# SGSH – N-sulfoglucosamine sulfohydrolase in Bos taurus

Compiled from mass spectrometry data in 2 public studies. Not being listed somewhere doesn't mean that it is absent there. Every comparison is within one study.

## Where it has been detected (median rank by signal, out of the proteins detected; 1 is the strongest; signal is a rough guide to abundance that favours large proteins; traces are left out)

  testis | no. 2700 of 4400 (1 study)
  myoblasts | no. 2800 of 4800 (1 study)

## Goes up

  conventional differentiation medium vs undifferentiated myoblasts in myoblast medium, in primary bovine myoblast lines derived from skeletal muscle and expanded in culture: 2.4× (n=2)